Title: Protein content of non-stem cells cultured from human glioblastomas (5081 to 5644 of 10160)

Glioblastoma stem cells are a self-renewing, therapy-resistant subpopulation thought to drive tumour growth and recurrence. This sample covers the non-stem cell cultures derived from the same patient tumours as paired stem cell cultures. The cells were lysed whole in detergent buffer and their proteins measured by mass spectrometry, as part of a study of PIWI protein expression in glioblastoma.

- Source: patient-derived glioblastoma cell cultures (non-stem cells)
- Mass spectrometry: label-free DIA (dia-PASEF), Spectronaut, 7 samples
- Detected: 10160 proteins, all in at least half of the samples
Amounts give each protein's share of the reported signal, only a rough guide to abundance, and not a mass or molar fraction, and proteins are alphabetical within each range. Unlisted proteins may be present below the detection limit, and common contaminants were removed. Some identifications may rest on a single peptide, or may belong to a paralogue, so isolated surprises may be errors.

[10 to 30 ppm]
ATP-binding cassette sub-family C member 4 (ABCC4); Alpha/beta hydrolase domain-containing protein 17B (ABHD17B); Acyl-CoA dehydrogenase family member 10 (ACAD10); 1-aminocyclopropane-1-carboxylate synthase-like protein 1 (ACCS); Peroxisomal acyl-coenzyme A oxidase 2 (ACOX2); Beta-adducin (ADD2); Adhesion G protein-coupled receptor A2 (ADGRA2); ADP-ribosylhydrolase ARH1 (ADPRH); Adipocyte enhancer-binding protein 1 (AEBP1); AF4/FMR2 family member 4 (AFF4); ATPase family gene 2 protein homolog B (AFG2B); A-kinase anchor protein 10, mitochondrial (AKAP10); A-kinase anchor protein 8-like (AKAP8L); Succinate-semialdehyde dehydrogenase, mitochondrial (ALDH5A1); Dol-P-Man:Man(7)GlcNAc(2)-PP-Dol alpha-1,6-mannosyltransferase (ALG12); Alpha-ketoglutarate-dependent dioxygenase alkB homolog 3 (ALKBH3); Angiomotin-like protein 2 (AMOTL2); Serine/threonine-protein phosphatase 6 regulatory ankyrin repeat subunit A (ANKRD28); Ankyrin repeat domain-containing protein 50 (ANKRD50); Anthrax toxin receptor 2 (ANTXR2); AP-4 complex subunit sigma-1 (AP4S1); AP-5 complex subunit zeta-1 (AP5Z1); Amyloid beta precursor protein binding family B member 1 (APBB1); ADP-ribosylation factor-like protein 10 (ARL10).
Armadillo repeat-containing protein 10 (ARMC10); Arylsulfatase L (ARSL); Splicing regulator ARVCF (ARVCF); Ankyrin repeat and SOCS box protein 3 (ASB3); Achaete-scute homolog 1 (ASCL1); Asparagine synthetase domain-containing protein 1 (ASNSD1); Alpha-tubulin N-acetyltransferase 1 (ATAT1); Cyclic AMP-dependent transcription factor ATF-7 (ATF7); Autophagy-related protein 2 homolog A (ATG2A); Serine-protein kinase ATM (ATM); Phospholipid-transporting ATPase IH (ATP11A); Phospholipid-transporting ATPase IG (ATP11C); Polyamine-transporting ATPase 13A3 (ATP13A3); Transcriptional regulator ATRX (ATRX); Methylglutaconyl-CoA hydratase, mitochondrial (AUH); Beta-1,4-galactosyltransferase 7 (B4GALT7); BAG family molecular chaperone regulator 4 (BAG4); Tyrosine-protein kinase BAZ1B (BAZ1B); B-cell CLL/lymphoma 9-like protein (BCL9L); Beclin-1 (BECN1); RecQ-like DNA helicase BLM (BLM); Vesicle transport protein SEC20 (BNIP1); BCL2/adenovirus E1B 19 kDa protein-interacting protein 3-like (BNIP3L); Membrane protein BRI3 (BRI3).
Seipin (BSCL2); BSD domain-containing protein 1 (BSDC1); BTB/POZ domain-containing protein 2 (BTBD2); F-box/WD repeat-containing protein 1A (BTRC); eIF5-mimic protein 1 (BZW2); Uncharacterized protein C14orf119 (C14orf119); Protein Njmu-R1 (C17orf75); Protein C19orf12 (C19orf12); UPF0449 protein C19orf25 (C19orf25); Protein C1orf43 (C1orf43); Calcium-dependent secretion activator 1 (CADPS); Calcyphosin (CAPS); Caskin-2 (CASKIN2); Caspase-1 (CASP1); Caspase-8 (CASP8); Cytosolic arginine sensor for mTORC1 subunit 2 (CASTOR2); Coiled-coil domain-containing protein 32 (CCDC32); Coiled-coil domain-containing protein 86 (CCDC86); Girdin (CCDC88A); Cyclin-H (CCNH); Lymphocyte function-associated antigen 3 (CD58); Anaphase-promoting complex subunit CDC26 (CDC26); Cyclin-dependent kinase 13 (CDK13); Cyclin-dependent kinase 17 (CDK17).
Cyclin-dependent kinase 6 (CDK6); Cyclin-dependent kinase 9 (CDK9); CDKN2A-interacting protein (CDKN2AIP); Cyclin-dependent kinase 4 inhibitor B (CDKN2B); Cerebellar degeneration-related protein 2-like (CDR2L); Centrosomal protein of 97 kDa (CEP97); Ceramide synthase 5 (CERS5); Craniofacial development protein 1 (CFDP1); Complement factor H (CFH); Properdin (CFP); Muscarinic acetylcholine receptor M1 (CHRM1); Carbohydrate sulfotransferase 3 (CHST3); Carbohydrate sulfotransferase 7 (CHST7); Creatine kinase S-type, mitochondrial (CKMT2); CAP-Gly domain-containing linker protein 3 (CLIP3); Calmin (CLMN); Clathrin heavy chain 2 (CLTCL1); COX assembly mitochondrial protein homolog (CMC1); CCR4-NOT transcription complex subunit 11 (CNOT11); Contactin-1 (CNTN1); Collagen alpha-6(IV) chain (COL4A6); Collectin-12 (COLEC12); Atypical kinase COQ8B, mitochondrial (COQ8B); Copine-2 (CPNE2).
Cleavage and polyadenylation specificity factor subunit 4 (CPSF4); CREB-binding protein (CREBBP); Cysteine-rich motor neuron 1 protein (CRIM1); Cysteine-rich PDZ-binding protein (CRIPT); Cleavage stimulation factor subunit 1 (CSTF1); CTD nuclear envelope phosphatase 1 (CTDNEP1); Pro-cathepsin H (CTSH); Cytoplasmic tRNA 2-thiolation protein 1 (CTU1); Homeobox protein cut-like 1 (CUX1); Spliceosome-associated protein CWC15 homolog (CWC15); Fractalkine (CX3CL1); Cytochrome P450 4V2 (CYP4V2); Cytochrome P450 7B1 (CYP7B1); CYFIP-related Rac1 interactor A (CYRIA); mRNA-decapping enzyme 1A (DCP1A); Dynactin subunit 6 (DCTN6); DCN1-like protein 5 (DCUN1D5); Probable ATP-dependent RNA helicase DDX27 (DDX27); Probable ATP-dependent RNA helicase DDX28 (DDX28); Probable ATP-dependent RNA helicase DDX59 (DDX59); Microprocessor complex subunit DGCR8 (DGCR8); ATP-dependent RNA helicase DHX8 (DHX8); Protein diaphanous homolog 3 (DIAPH3); Dimethyladenosine transferase (DIMT1).
Dickkopf-related protein 1 (DKK1); Disks large homolog 2 (DLG2); Disks large-associated protein 5 (DLGAP5); Dynein axonemal assembly factor 9 (DNAAF9); Dynein axonemal heavy chain 10 (DNAH10); DnaJ homolog subfamily B member 2 (DNAJB2); DnaJ homolog subfamily C member 12 (DNAJC12); DnaJ homolog subfamily C member 17 (DNAJC17); DnaJ homolog subfamily C member 30, mitochondrial (DNAJC30); Dedicator of cytokinesis protein 6 (DOCK6); Zinc finger protein ubi-d4 (DPF2); 2-(3-amino-3-carboxypropyl)histidine synthase subunit 2 (DPH2); Dihydropyrimidine dehydrogenase [NADP(+)] (DPYD); DNA damage-regulated autophagy modulator protein 2 (DRAM2); Desmoglein-2 (DSG2); tRNA-dihydrouridine(20) synthase [NAD(P)+]-like (DUS2); Cytoplasmic dynein 2 heavy chain 1 (DYNC2H1); ER degradation-enhancing alpha-mannosidase-like protein 2 (EDEM2); ER degradation-enhancing alpha-mannosidase-like protein 3 (EDEM3); EGF-containing fibulin-like extracellular matrix protein 2 (EFEMP2); Ephrin-B1 (EFNB1); Ephrin-B2 (EFNB2); Mitochondrial enolase superfamily member 1 (ENOSF1); E1A-binding protein p400 (EP400).
Ephrin type-A receptor 5 (EPHA5); 3'-5' exoribonuclease 1 (ERI1); Endogenous retrovirus group K3 member 1 (ERVK3-1); ESF1 homolog (ESF1); Embryonic testis differentiation protein homolog B (ETDB/ETDA); Ethanolamine kinase 1 (ETNK1); Exosome complex component CSL4 (EXOSC1); Exostosin-like 2 (EXTL2); Tissue factor (F3); Protein FAM177A1 (FAM177A1); F-box/WD repeat-containing protein 8 (FBXW8); Adrenodoxin, mitochondrial (FDX1); Ferredoxin-2, mitochondrial (FDX2); Peptidyl-prolyl cis-trans isomerase FKBP14 (FKBP14); Formin-like protein 3 (FMNL3); Forkhead box protein C1 (FOXC1); Forkhead box protein P1 (FOXP1); FAD-dependent oxidoreductase domain-containing protein 2 (FOXRED2); Gamma-aminobutyric acid receptor-associated protein (GABARAP); Polypeptide N-acetylgalactosaminyltransferase 5 (GALNT5); Granule associated Rac and RHOG effector protein 1 (GARRE1); Transcriptional repressor p66-alpha (GATAD2A); Glutaryl-CoA dehydrogenase, mitochondrial (GCDH); ADP-ribosylation factor-binding protein GGA3 (GGA3).
Gamma-glutamylaminecyclotransferase (GGACT); GH3 domain-containing protein (GHDC); Growth hormone-inducible transmembrane protein (GHITM); Glycoprotein integral membrane protein 1 (GINM1); GDP-mannose 4,6 dehydratase (GMDS); GMP reductase 1 (GMPR); G-protein-signaling modulator 1 (GPSM1); Glutathione peroxidase 3 (GPX3); Glutathione peroxidase 7 (GPX7); G protein-coupled receptor kinase 6 (GRK6); Transcription initiation factor IIB (GTF2B); General transcription factor IIH subunit 1 (GTF2H1); General transcription factor 3C polypeptide 1 (GTF3C1); GTP-binding protein 8 (GTPBP8); PTB domain-containing engulfment adapter protein 1 (GULP1); Histone H1.1 (H1-1); Histone H3.3 (H3-3A); HAUS augmin-like complex subunit 6 (HAUS6); Protein HEG homolog 1 (HEG1); Probable helicase with zinc finger domain (HELZ); Homocysteine-responsive endoplasmic reticulum-resident ubiquitin-like domain member 1 protein (HERPUD1); HLA class II histocompatibility antigen, DRB1 beta chain (HLA-DRB1); Helicase-like transcription factor (HLTF); Porphobilinogen deaminase (HMBS).
High mobility group nucleosome-binding domain-containing protein 3 (HMGN3); Histone PARylation factor 1 (HPF1); Interferon-related developmental regulator 1 (IFRD1); Insulin-like growth factor 2 (IGF2); U3 small nucleolar ribonucleoprotein protein IMP4 (IMP4); Inositol polyphosphate-5-phosphatase A (INPP5A); Integrator complex subunit 7 (INTS7); Interleukin-1 receptor-associated kinase 1 (IRAK1); Interferon regulatory factor 2-binding protein 2 (IRF2BP2); Insulin receptor substrate 1 (IRS1); Insulin receptor substrate 2 (IRS2); Pre-mRNA-splicing factor ISY1 homolog (ISY1); Integrin alpha-6 (ITGA6); Protein ITPRID2 (ITPRID2); KN motif and ankyrin repeat domain-containing protein 1 (KANK1); Potassium voltage-gated channel subfamily E member 4 (KCNE4); BTB/POZ domain-containing protein KCTD2 (KCTD2); BTB/POZ domain-containing protein KCTD9 (KCTD9); Uncharacterized protein KIAA0513 (KIAA0513); Uncharacterized protein KIAA1614 (KIAA1614); Kinesin-like protein KIF13A (KIF13A); Kinesin-associated protein 3 (KIFAP3); Mast/stem cell growth factor receptor Kit (KIT); Kelch domain-containing protein 4 (KLHDC4).
Kelch-like protein 25 (KLHL25); Kelch-like protein 42 (KLHL42); Krev interaction trapped protein 1 (KRIT1); Neural cell adhesion molecule L1 (L1CAM); L-2-hydroxyglutarate dehydrogenase, mitochondrial (L2HGDH); Laminin subunit alpha-1 (LAMA1); Leucine--tRNA ligase, mitochondrial (LARS2); LETM1 domain-containing protein 1 (LETMD1); LIM domain-containing protein 1 (LIMD1); LIM domain kinase 1 (LIMK1); Protein lin-7 homolog A (LIN7A); Protein lin-7 homolog B (LIN7B); Lysosomal cobalamin transport escort protein LMBD1 (LMBRD1); Protein-lysine 6-oxidase (LOX); Lysyl oxidase homolog 1 (LOXL1); Leucine-rich repeat-containing protein 1 (LRRC1); Leucine-rich repeat-containing protein 41 (LRRC41); Leucine-rich repeat-containing protein 45 (LRRC45); Volume-regulated anion channel subunit LRRC8C (LRRC8C); U6 snRNA-associated Sm-like protein LSm8 (LSM8); Lysophospholipase-like protein 1 (LYPLAL1); Leucine-zipper-like transcriptional regulator 1 (LZTR1); Mannosyl-oligosaccharide 1,2-alpha-mannosidase IB (MAN1A2); Dual specificity mitogen-activated protein kinase kinase 6 (MAP2K6).
Mitogen-activated protein kinase 8 (MAPK8); Target of rapamycin complex 2 subunit MAPKAP1 (MAPKAP1); Microtubule-associated serine/threonine-protein kinase 2 (MAST2); Methyl-CpG-binding domain protein 2 (MBD2); Methyl-CpG-binding domain protein 3 (MBD3); Mucolipin-1 (MCOLN1); Midasin (MDN1); NADP-dependent malic enzyme, mitochondrial (ME3); Enoyl-[acyl-carrier-protein] reductase, mitochondrial (MECR); Mediator of RNA polymerase II transcription subunit 14 (MED14); Mediator of RNA polymerase II transcription subunit 16 (MED16); Mediator of RNA polymerase II transcription subunit 30 (MED30); Mediator of RNA polymerase II transcription subunit 4 (MED4); Myocyte-specific enhancer factor 2C (MEF2C); Tyrosine-protein kinase Mer (MERTK); N(6)-adenosine-methyltransferase non-catalytic subunit METTL14 (METTL14); tRNA N(3)-cytidine methyltransferase METTL2B (METTL2B); N(6)-adenosine-methyltransferase catalytic subunit METTL3 (METTL3); Protein-L-histidine N-pros-methyltransferase (METTL9); Protein MGARP (MGARP); Mitochondrial genome maintenance exonuclease 1 (MGME1); Calcium uptake protein 2, mitochondrial (MICU2); MIF4G domain-containing protein (MIF4GD); GATOR2 complex protein MIOS (MIOS).
E3 ubiquitin-protein ligase makorin-1 (MKRN1); Myeloid leukemia factor 2 (MLF2); DNA mismatch repair protein Mlh3 (MLH3); Max-like protein X (MLX); Malonyl-CoA decarboxylase, mitochondrial (MLYCD); Cobalamin trafficking protein CblD (MMADHC); 72 kDa type IV collagenase (MMP2); CDK-activating kinase assembly factor MAT1 (MNAT1); Adenylyltransferase and sulfurtransferase MOCS3 (MOCS3); Vacuolar fusion protein MON1 homolog B (MON1B); MORC family CW-type zinc finger protein 3 (MORC3); Mannose-P-dolichol utilization defect 1 protein (MPDU1); Large ribosomal subunit protein bL20m (MRPL20); Large ribosomal subunit protein bL28m (MRPL28); Large ribosomal subunit protein uL3m (MRPL3); Large ribosomal subunit protein uL30m (MRPL30); Large ribosomal subunit protein mL54 (MRPL54); Small ribosomal subunit protein uS12m (MRPS12); Small ribosomal subunit protein bS18m (MRPS18C); Small ribosomal subunit protein uS2m (MRPS2); Small ribosomal subunit protein bS21m (MRPS21); Small ribosomal subunit protein mS34 (MRPS34); RNA-binding protein Musashi homolog 1 (MSI1); Phosphatidylinositol-3,5-bisphosphate 3-phosphatase MTMR3 (MTMR3).
Poly(A) RNA polymerase, mitochondrial (MTPAP); Metaxin-3 (MTX3); Unconventional myosin-XIX (MYO19); SOSS complex subunit B1 (NABP2); H/ACA ribonucleoprotein complex non-core subunit NAF1 (NAF1); N-acetylglucosamine-1-phosphodiester alpha-N-acetylglucosaminidase (NAGPA); Asparaginyl-tRNA synthetase (NARS2); Condensin complex subunit 2 (NCAPH); NADH dehydrogenase [ubiquinone] 1 alpha subcomplex subunit 4-like 2 (NDUFA4L2); NADH dehydrogenase [ubiquinone] 1 alpha subcomplex assembly factor 4 (NDUFAF4); Arginine-hydroxylase NDUFAF5, mitochondrial (NDUFAF5); Ubiquitin-like protein NEDD8 (NEDD8); Neogenin (NEO1); Nuclear factor of activated T-cells, cytoplasmic 4 (NFATC4); Nuclear factor 1 B-type (NFIB); Nuclear factor 1 C-type (NFIC); Transcriptional repressor NF-X1 (NFX1); Nuclear transcription factor Y subunit beta (NFYB); Nuclear transcription factor Y subunit gamma (NFYC); Tumor necrosis factor receptor superfamily member 16 (NGFR); Na(+)/H(+) exchange regulatory cofactor NHE-RF2 (NHERF2); MKI67 FHA domain-interacting nucleolar phosphoprotein (NIFK); Magnesium transporter NIPA2 (NIPA2); Nischarin (NISCH).
Nicotinamide/nicotinic acid mononucleotide adenylyltransferase 1 (NMNAT1); Nucleolar protein 3 (NOL3); Nucleolar protein 6 (NOL6); BOS complex subunit NOMO1 (NOMO1); Non-structural maintenance of chromosomes element 1 homolog (NSMCE1); Protein N-terminal glutamine amidohydrolase (NTAQ1); Iron-sulfur cluster transfer protein NUBPL (NUBPL); Nucleoside diphosphate-linked moiety X motif 6 (NUDT6); Obscurin (OBSCN); Occludin (OCLN); 2-oxoglutarate and iron-dependent oxygenase domain-containing protein 3 (OGFOD3); Calcium release-activated calcium channel protein 1 (ORAI1); Origin recognition complex subunit 3 (ORC3); Origin recognition complex subunit 4 (ORC4); Oxysterol-binding protein-related protein 6 (OSBPL6); Serine/threonine-protein kinase PAK 1 (PAK1); Serine/threonine-protein kinase PAK 5 (PAK5); Presenilin-associated rhomboid-like protein, mitochondrial (PARL); Protein mono-ADP-ribosyltransferase PARP12 (PARP12); Probable proline--tRNA ligase, mitochondrial (PARS2); Protocadherin-20 (PCDH20); Protocadherin gamma-C3 (PCDHGC3); Protein-L-isoaspartate O-methyltransferase domain-containing protein 1 (PCMTD1); cGMP-inhibited 3',5'-cyclic phosphodiesterase 3A (PDE3A).
Peptide deformylase, mitochondrial (PDF); p53 and DNA damage-regulated protein 1 (PDRG1); PDZ domain-containing protein 8 (PDZD8); Pescadillo homolog (PES1); Peroxisomal biogenesis factor 3 (PEX3); Peroxisomal ATPase PEX6 (PEX6); Phosphatase and actin regulator 4 (PHACTR4); PHD finger protein 3 (PHF3); PHD finger protein 6 (PHF6); Phosphorylase b kinase regulatory subunit alpha, skeletal muscle isoform (PHKA1); Phosphorylase b kinase regulatory subunit alpha, liver isoform (PHKA2); Phosphorylase b kinase gamma catalytic chain, liver/testis isoform (PHKG2); GPI ethanolamine phosphate transferase 2, catalytic subunit (PIGG); Cytosolic phospholipase A2 (PLA2G4A); Tissue-type plasminogen activator (PLAT); 1-phosphatidylinositol 4,5-bisphosphate phosphodiesterase beta-1 (PLCB1); Pleckstrin homology domain-containing family A member 8 (PLEKHA8); Pleckstrin homology domain-containing family G member 2 (PLEKHG2); Plasminogen receptor (KT) (PLGRKT); Polyisoprenoid diphosphate/phosphate phosphohydrolase PLPP6 (PLPP6); Phospholipid transfer protein (PLTP); Plasmalemma vesicle-associated protein (PLVAP); DNA polymerase beta (POLB); DNA-directed RNA polymerases I and III subunit RPAC2 (POLR1D).
DNA-directed RNA polymerases I, II, and III subunit RPABC2 (POLR2F); DNA-directed RNA polymerases I, II, and III subunit RPABC3 (POLR2H); DNA-directed RNA polymerases I, II, and III subunit RPABC5 (POLR2L); Inositol hexakisphosphate and diphosphoinositol-pentakisphosphate kinase 1 (PPIP5K1); Serine/threonine-protein phosphatase 2A 65 kDa regulatory subunit A beta isoform (PPP2R1B); Serine/threonine-protein phosphatase 2A 56 kDa regulatory subunit alpha isoform (PPP2R5A); Serine/threonine-protein phosphatase 2B catalytic subunit gamma isoform (PPP3CC); Lysosomal thioesterase PPT2 (PPT2); Polyglutamine-binding protein 1 (PQBP1); Phosphoribosyltransferase domain-containing protein 1 (PRTFDC1); PSME3-interacting protein (PSME3IP1); Polypyrimidine tract-binding protein 3 (PTBP3); Phosphatidylserine synthase 2 (PTDSS2); Tyrosine-protein phosphatase non-receptor type 6 (PTPN6); Receptor-type tyrosine-protein phosphatase delta (PTPRD); Receptor-type tyrosine-protein phosphatase epsilon (PTPRE); Peptidyl-tRNA hydrolase (PTRH1); Pseudouridylate synthase 1 homolog (PUS1); tRNA pseudouridine synthase-like 1 (PUSL1); Apoptosis-associated speck-like protein containing a CARD (PYCARD); Transcriptional regulator QRICH1 (QRICH1); Glutamyl-tRNA(Gln) amidotransferase subunit A, mitochondrial (QRSL1); Ras-related protein Rab-30 (RAB30); Ras-related protein Rab-33B (RAB33B).
Ras-related protein Rab-43 (RAB43); Rab-like protein 2A (RABL2A/RABL2B); DNA repair protein RAD51 homolog 3 (RAD51C); RalA-binding protein 1 (RALBP1); Probable arginine--tRNA ligase, mitochondrial (RARS2); Ras GTPase-activating protein 4B (RASA4B); RNA-binding protein 6 (RBM6); Proto-oncogene c-Rel (REL); Man(5)GlcNAc(2)-PP-dolichol translocation protein RFT1 (RFT1); Guanine nucleotide exchange factor subunit RIC1 (RIC1); Rapamycin-insensitive companion of mTOR (RICTOR); E3 ubiquitin-protein ligase RNF113A (RNF113A); E3 ubiquitin-protein ligase RNF4 (RNF4); Myotubularin-related protein 13 (SBF2); Splicing factor, arginine/serine-rich 19 (SCAF1); Secretogranin-2 (SCG2); Splicing regulator SDE2 (SDE2); SEC14-like protein 1 (SEC14L1); Semaphorin-3C (SEMA3C); Semaphorin-3D (SEMA3D); Semaphorin-4B (SEMA4B); Sentrin-specific protease 8 (SENP8); O-phosphoseryl-tRNA(Sec) selenium transferase (SEPSECS); SEC14 domain and spectrin repeat-containing protein 1 (SESTD1).
Histone-lysine N-methyltransferase SETDB2 (SETDB2); Seizure 6-like protein (SEZ6L); Vesicle transport protein SFT2C (SFT2D3); Sideroflexin-2 (SFXN2); Beta-sarcoglycan (SGCB); Phosphatidylcholine:ceramide cholinephosphotransferase 2 (SGMS2); Sharpin (SHARPIN); Sex hormone-binding globulin (SHBG); Src kinase-associated phosphoprotein 2 (SKAP2); Monocarboxylate transporter 8 (SLC16A2); Monocarboxylate transporter 2 (SLC16A7); Reduced folate transporter (SLC19A1); Excitatory amino acid transporter 3 (SLC1A1); Excitatory amino acid transporter 1 (SLC1A3); Excitatory amino acid transporter 4 (SLC1A6); Solute carrier family 23 member 2 (SLC23A2); Peroxisomal membrane protein PMP34 (SLC25A17); Mitochondrial adenyl nucleotide antiporter SLC25A23 (SLC25A23); Solute carrier family 2, facilitated glucose transporter member 10 (SLC2A10); Solute carrier family 2, facilitated glucose transporter member 8 (SLC2A8); Solute carrier family 35 member B1 (SLC35B1); Nucleotide sugar transporter SLC35B4 (SLC35B4); Sodium-coupled neutral amino acid symporter 1 (SLC38A1); Zinc transporter SLC39A7 (SLC39A7).
Proton-coupled folate transporter (SLC46A1); Sodium- and chloride-dependent glycine transporter 1 (SLC6A9); Small integral membrane protein 29 (SMIM29); E3 ubiquitin-protein ligase SMURF1 (SMURF1); Histone-lysine N-methyltransferase SMYD3 (SMYD3); Alpha-1-syntrophin (SNTA1); Snurportin-1 (SNUPN); Sorting nexin-14 (SNX14); Sorting nexin-30 (SNX30); VPS10 domain-containing receptor SorCS2 (SORCS2); Sortilin (SORT1); Son of sevenless homolog 1 (SOS1); Sperm-associated antigen 5 (SPAG5); Kinetochore protein Spc24 (SPC24); Protein Spindly (SPDL1); Sphingosine kinase 1 (SPHK1); SPRY domain-containing protein 7 (SPRYD7); Protein SPT2 homolog (SPTY2D1); Polyprenal reductase (SRD5A3); Protein phosphatase Slingshot homolog 3 (SSH3); Afadin- and alpha-actinin-binding protein (SSX2IP); Signal-transducing adaptor protein 2 (STAP2); Serine/threonine-protein kinase STK11 (STK11); Stomatin-like protein 1 (STOML1).
Syntaxin-16 (STX16); Syntaxin-binding protein 2 (STXBP2); Serine/threonine/tyrosine-interacting-like protein 2 (STYXL2); SUN domain-containing protein 1 (SUN1); Sushi domain-containing protein 5 (SUSD5); Nesprin-2 (SYNE2); Synaptotagmin-like protein 5 (SYTL5); Transport and Golgi organization protein 6 homolog (TANGO6); TRAF family member-associated NF-kappa-B activator (TANK); Tapasin-related protein (TAPBPL); TBC1 domain family member 1 (TBC1D1); TBC1 domain family member 22A (TBC1D22A); TBC1 domain family member 4 (TBC1D4); Teneurin-1 (TENM1); Terminal nucleotidyltransferase 5A (TENT5A); Telomerase protein component 1 (TEP1); Telomeric repeat-binding factor 2 (TERF2); Methylcytosine dioxygenase TET2 (TET2); Dimethyladenosine transferase 1, mitochondrial (TFB1M); Transcription factor E3 (TFE3); Tuftelin-interacting protein 11 (TFIP11); TGF-beta receptor type-2 (TGFBR2); Tyrosine 3-monooxygenase (TH); THO complex subunit 7 (THOC7).
Complex I assembly factor TIMMDC1, mitochondrial (TIMMDC1); TLE family member 5 (TLE5); Toll-like receptor 3 (TLR3); Transmembrane and coiled-coil domain protein 3 (TMCC3); Transmembrane protein 132A (TMEM132A); Transmembrane protein 135 (TMEM135); Transmembrane protein 138 (TMEM138); Transmembrane protein 168 (TMEM168); Transmembrane protein 267 (TMEM267); Transmembrane protein 39B (TMEM39B); Transmembrane protein 45A (TMEM45A); Trinucleotide repeat-containing gene 6B protein (TNRC6B); Mitochondrial import receptor subunit TOM20 homolog (TOMM20); Mitochondrial import receptor subunit TOM40B (TOMM40L); DNA topoisomerase 3-beta-1 (TOP3B); Torsin-3A (TOR3A); TP53-binding protein 1 (TP53BP1); Two pore channel protein 1 (TPCN1); Tumor protein D52 (TPD52); Thiamine pyrophosphokinase 1 (TPK1); EKC/KEOPS complex subunit TPRKB (TPRKB); TraB domain-containing protein (TRABD); TRAF3-interacting protein 1 (TRAF3IP1); Trafficking protein particle complex subunit 12 (TRAPPC12).
E3 ubiquitin-protein ligase TRIM47 (TRIM47); Telomerase RNA component interacting RNase (TRIR); Transformation/transcription domain-associated protein (TRRAP); Tetraspanin-14 (TSPAN14); Tetratricopeptide repeat protein 4 (TTC4); Tetratricopeptide repeat protein 7B (TTC7B); TELO2-interacting protein 1 homolog (TTI1); TELO2-interacting protein 2 (TTI2); Tumor suppressor candidate 2 (TUSC2); Terminal uridylyltransferase 7 (TUT7); Golgi apparatus membrane protein TVP23 homolog B (TVP23B); Beta-taxilin (TXLNB); UBA-like domain-containing protein 1 (UBALD1); Ubiquitin-conjugating enzyme E2 C (UBE2C); Ubiquitin-conjugating enzyme E2 Q1 (UBE2Q1); Ubiquitin-conjugating enzyme E2 variant 2 (UBE2V2); E3 ubiquitin-protein ligase UBR5 (UBR5); Ubiquitin domain-containing protein 1 (UBTD1); Uridine-cytidine kinase-like 1 (UCKL1); Ubiquitin-conjugating enzyme E2 variant 3 (UEVLD); UL16-binding protein 1 (ULBP1); Uracil-DNA glycosylase (UNG); Regulator of nonsense transcripts 3B (UPF3B); Uracil phosphoribosyltransferase homolog (UPRT).
Cytochrome b-c1 complex subunit Rieske, mitochondrial (UQCRFS1); Up-regulator of cell proliferation (URGCP); Vesicle transport protein USE1 (USE1); Ubiquitin carboxyl-terminal hydrolase 19 (USP19); Ubiquitin carboxyl-terminal hydrolase 40 (USP40); Ubiquitin carboxyl-terminal hydrolase 46 (USP46); Vascular cell adhesion protein 1 (VCAM1); Vezatin (VEZT); von Hippel-Lindau disease tumor suppressor (VHL); von Willebrand factor A domain-containing protein 8 (VWA8); Actin-binding protein WASF1 (WASF1); WW domain-binding protein 4 (WBP4); WD repeat and coiled-coil-containing protein (WDCP); WD repeat-containing protein 20 (WDR20); WD repeat-containing protein 35 (WDR35); tRNA (guanine-N(7)-)-methyltransferase non-catalytic subunit WDR4 (WDR4); WD repeat domain phosphoinositide-interacting protein 4 (WDR45); WD repeat-containing protein 54 (WDR54); WD repeat-containing protein 87 (WDR87); Pre-mRNA-splicing regulator WTAP (WTAP); Wilms tumor protein 1-interacting protein (WTIP); Protein WWC3 (WWC3); NEDD4-like E3 ubiquitin-protein ligase WWP2 (WWP2); XK-related protein 4 (XKR4).
YTH domain-containing family protein 1 (YTHDF1); Palmitoyltransferase ZDHHC2 (ZDHHC2); Palmitoyltransferase ZDHHC5 (ZDHHC5); AN1-type zinc finger protein 2B (ZFAND2B); mRNA decay activator protein ZFP36L1 (ZFP36L1); Zinc finger FYVE domain-containing protein 21 (ZFYVE21); MYND-type zinc finger-containing chromatin reader ZMYND8 (ZMYND8); Zinc finger protein 148 (ZNF148); Zinc finger protein 346 (ZNF346); Cytoplasmic 60S subunit biogenesis factor ZNF622 (ZNF622); Zinc finger protein 91 (ZNF91); Zinc-regulated GTPase metalloprotein activator 1A (ZNG1A).